Title: Dnaaf4, Dynein axonemal assembly factor 4 in Mus musculus [Q8R368]

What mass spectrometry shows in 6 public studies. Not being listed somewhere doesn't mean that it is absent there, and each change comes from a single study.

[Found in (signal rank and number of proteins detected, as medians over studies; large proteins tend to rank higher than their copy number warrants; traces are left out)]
- round spermatids: #2700 of 6100 (2 studies, 1800 to 3600)
- testis: #4200 of 7200 (2 studies, 3600 to 4800)
- spermatocytes: #4500 of 7000 (1 study)

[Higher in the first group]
- zygotene vs leptotene spermatocytes [sorted male germ cells from mouse testis]: 4.8× (n=3)
- 4 weeks vs 1 week of age [spleen of C57BL/6J mice]: 2.7× (n=10)
- Mov10l1 conditional knockout vs littermate control [testes of adult mice]: 1.5× (n=5)

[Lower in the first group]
- round spermatids vs late diplotene spermatocytes [sorted male germ cells from mouse testis]: 1.6× (n=3)
- early pachytene vs zygotene spermatocytes [sorted male germ cells from mouse testis]: 4.6× (n=3)